== Ribosomal protein s27-like protein (CTHT_0014630) in Chaetomium thermophilum [G0S1S4] ==

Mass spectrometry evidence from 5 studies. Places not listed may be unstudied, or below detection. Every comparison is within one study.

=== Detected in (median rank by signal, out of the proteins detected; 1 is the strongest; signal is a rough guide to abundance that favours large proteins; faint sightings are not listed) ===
• cultured cells; rank 60 of 5000 (1 study)
• mycelium; rank 1600 of 3700 (1 study)

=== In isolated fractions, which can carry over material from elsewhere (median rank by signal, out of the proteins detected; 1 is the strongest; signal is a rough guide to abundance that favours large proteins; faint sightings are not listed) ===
• cultured cells, high-molecular-weight SEC fractions; rank 77 of 3000 (1 study)

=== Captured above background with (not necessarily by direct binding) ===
• Naa15 pull-down vs untagged wild-type control — IgG-Sepharose TAP pull-outs from mycelium of Chaetomium thermophilum — 3.8-fold (n=3)
• SND3-TwinStrep/CCDC47-FLAG pull-down vs wild-type control pull-down, both in the ribosome-pellet fraction — ribosome-pellet fraction of anti-FLAG pull-downs from Chaetomium thermophilum membranes — 2-fold (n=4)